== Pseudomonas aeruginosa Putative ABC-type transport protein, periplasmic c (PA14_14390) [A0A0H2ZE55] ==

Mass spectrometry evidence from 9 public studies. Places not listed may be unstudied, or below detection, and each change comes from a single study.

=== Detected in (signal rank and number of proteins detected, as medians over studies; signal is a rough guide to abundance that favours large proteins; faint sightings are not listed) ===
- pellicle biofilm [rank 70 of 1800 (1 study)]
- cultured cells [rank 390 of 2500 (8 studies, middle half 230 to 540)]

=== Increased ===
- Pseudomonas aeruginosa UCBPP-PA14 cells in MOPS minimal medium | nutrient-replete growth vs 48 h nitrogen starvation | 1.9-fold (n=4)
- Pseudomonas aeruginosa PA14 liquid cultures | 6 h vs 1 h of growth | 4.1-fold (n=4)